## Plasma metabolites in pregnant women who later delivered preterm versus at term, negative-mode LC-MS

This comparison comes from a case–control study nested in a Puerto Rico pregnancy cohort. Plasma from women who went on to deliver preterm, before 37 weeks, is compared with plasma from women who delivered at term. Samples were profiled by untargeted reversed-phase liquid chromatography–mass spectrometry in negative ion mode. The study is observational, so groups differ in outcome rather than in any assigned treatment.

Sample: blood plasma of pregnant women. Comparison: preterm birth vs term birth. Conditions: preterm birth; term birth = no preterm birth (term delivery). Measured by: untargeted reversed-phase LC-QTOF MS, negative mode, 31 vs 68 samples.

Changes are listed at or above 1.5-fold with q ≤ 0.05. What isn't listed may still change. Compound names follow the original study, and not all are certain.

Of 140 compounds tested, none was higher and 2 lower in “preterm birth” than in “term birth”.

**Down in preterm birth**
{"Compound": "Glycocholic acid", "Factor": "2.1-fold", "Replicates agreeing": "24/31"}
{"Compound": "FA 26:1", "Factor": "1.6-fold", "Replicates agreeing": "21/29"}

Glycocholic acid, a glycine-conjugated primary bile acid, and the very-long-chain fatty acid FA 26:1 are lower in women who delivered preterm. Plasma bile acids vary strongly with meals and time of sampling, so a single lower value is hard to interpret. Being observational, the comparison cannot show that these compounds cause preterm delivery.